Tyrosine-protein kinase Src64B (Src64B), Drosophila melanogaster

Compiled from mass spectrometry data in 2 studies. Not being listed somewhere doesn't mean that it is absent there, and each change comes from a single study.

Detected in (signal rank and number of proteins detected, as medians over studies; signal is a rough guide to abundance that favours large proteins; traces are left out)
- prepupa	no. 2900 of 6900 (1 study)
- larva	no. 3200 of 5000 (1 study)

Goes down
- Drosophila S2R+ cells | Fl(2)d knockdown vs lacZ control knockdown | 1.8× (n=4)
- Drosophila S2R+ cells | Virilizer knockdown vs lacZ control knockdown | 1.6× (n=4)